# A0A8W4FNF1, Tankyrase 1-binding protein C-terminal domain-containing protein in Sus scrofa

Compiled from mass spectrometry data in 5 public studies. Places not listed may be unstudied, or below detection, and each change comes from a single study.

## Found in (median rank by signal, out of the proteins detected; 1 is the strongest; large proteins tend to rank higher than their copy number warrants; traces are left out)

anterior pituitary cells | no. 780 of 6400 (1 study)
lung | no. 1200 of 6100 (1 study)
pancreas | no. 2500 of 6000 (1 study)
caudate nucleus | no. 2300 of 5100 (1 study)
cerebral cortex | no. 2300 of 4600 (1 study)
skeletal muscle | no. 2000 of 3000 (1 study)